**Rattus norvegicus Ica1l, Islet cell autoantigen 1-like protein**

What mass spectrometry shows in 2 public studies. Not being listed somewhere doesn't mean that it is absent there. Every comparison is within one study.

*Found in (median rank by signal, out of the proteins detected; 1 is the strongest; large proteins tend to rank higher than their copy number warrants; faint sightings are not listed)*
* kidney  rank 1600 of 2900 (1 study)
* spleen  rank 1700 of 2600 (1 study)
* spermatids  rank 2900 of 4200 (1 study)

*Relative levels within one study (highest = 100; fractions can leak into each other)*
* testis 100, brain 32, kidney 17, spleen 16

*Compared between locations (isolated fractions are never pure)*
* Rattus norvegicus | kidney vs lung | 2.8× higher (n=8, technical repeats)